Chlamydomonas reinhardtii CHLRE_12g515850v5 (DNA sliding clamp PCNA)

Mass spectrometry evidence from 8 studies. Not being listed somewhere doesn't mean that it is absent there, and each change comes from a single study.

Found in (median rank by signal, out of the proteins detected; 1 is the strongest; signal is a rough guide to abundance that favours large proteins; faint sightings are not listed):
* cultured cells — rank 1200 of 3400 (7 studies, 670 to 2200)

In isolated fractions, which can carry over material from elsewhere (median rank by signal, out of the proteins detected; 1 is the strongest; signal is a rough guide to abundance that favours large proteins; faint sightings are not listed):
* cultured cells, nucleus — rank 120 of 460 (1 study)

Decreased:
* very low CO2 (24 h) vs high CO2, in wild type [Chlamydomonas reinhardtii CC-4349 cells grown photoautotrophically]: 1.9x (n=6)
* very low CO2 (24 h) vs high CO2, in CP12 deletion mutant [Chlamydomonas reinhardtii CC-4349 cells grown photoautotrophically]: 2.3x (n=6)